**Homo sapiens DLGAP3 (Disks large-associated protein 3)**

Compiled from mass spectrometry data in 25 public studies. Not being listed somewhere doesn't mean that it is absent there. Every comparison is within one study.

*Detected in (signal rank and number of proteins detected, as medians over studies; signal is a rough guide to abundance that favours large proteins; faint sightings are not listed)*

  prefrontal cortex — rank 920 of 8500 (1 study)
  CA1 region of hippocampus — rank 1200 of 5300 (1 study)
  entorhinal cortex — rank 1300 of 4800 (1 study)
  hippocampus — rank 1300 of 4200 (3 studies, 1300 to 1600)
  perirhinal cortex — rank 1400 of 4900 (1 study)
  temporal cortex — rank 1400 of 4800 (2 studies, 1200 to 1600)
  white matter — rank 1300 of 4000 (2 studies, 760 to 1900)
  cerebral cortex — rank 1500 of 4600 (4 studies, 920 to 2000)
  premotor cortex — rank 1400 of 3700 (1 study)
  temporal lobe — rank 1800 of 3800 (1 study)
  frontal cortex — rank 2400 of 5300 (2 studies, 2100 to 2700)
  occipital cortex — rank 2300 of 3800 (1 study)
  middle temporal gyrus — rank 2200 of 3200 (1 study)
  parietal cortex — rank 2300 of 3700 (1 study)
  brain — rank 3300 of 5100 (3 studies, 2600 to 4300)
  substantia nigra — rank 3600 of 5200 (1 study)

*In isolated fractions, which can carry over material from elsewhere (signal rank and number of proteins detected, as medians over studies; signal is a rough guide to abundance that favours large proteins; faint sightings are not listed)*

  angular gyrus, sarkosyl-insoluble fraction — rank 500 of 7500 (1 study)
  caudate nucleus, extracellular vesicles — rank 200 of 840 (1 study)
  brain, sarkosyl-insoluble fraction — rank 440 of 2500 (1 study)
  cerebral cortex, synaptoneurosomes — rank 1400 of 5400 (1 study)

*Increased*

  H9 human embryonic stem cells differentiating into induced neurons by NGN2 induction | day 6 vs day 0 of neuronal differentiation | 2.1× (n=2)
  H9 human embryonic stem cells differentiating into induced neurons by NGN2 induction | day 8 vs day 0 of neuronal differentiation | 2.1× (n=2)
  H9 human embryonic stem cells differentiating into induced neurons by NGN2 induction | day 10 vs day 0 of neuronal differentiation | 2.3× (n=2)
  H9 human embryonic stem cells differentiating into induced neurons by NGN2 induction | day 12 vs day 0 of neuronal differentiation | 2.5× (n=2)
  human KOLF2.1J iPSCs differentiated into neurons in culture | day 3 of neuronal differentiation vs undifferentiated iPSCs | 3.2× (n=5)
  human KOLF2.1J iPSCs differentiated into neurons in culture | day 7 of neuronal differentiation vs undifferentiated iPSCs | 5.1× (n=5)
  human KOLF2.1J iPSCs differentiated into neurons in culture | day 10 of neuronal differentiation vs undifferentiated iPSCs | 11× (n=5)
  human KOLF2.1J iPSCs differentiated into neurons in culture | day 14 of neuronal differentiation vs undifferentiated iPSCs | 13× (n=5); this study has 2 more such comparisons

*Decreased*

  H9 human embryonic stem cells differentiating into induced neurons by NGN2 induction | day 1 vs day 0 of neuronal differentiation | 1.6× (n=2)
  laser-microdissected grey matter of temporal cortex from human post-mortem brain | semantic dementia vs non-demented controls | 1.9× (n=22)

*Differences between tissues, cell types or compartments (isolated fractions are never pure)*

  laser-microdissected formalin-fixed post-mortem human brain tissue | white matter vs cortex in control brain | quantified only in control cortex (n=3)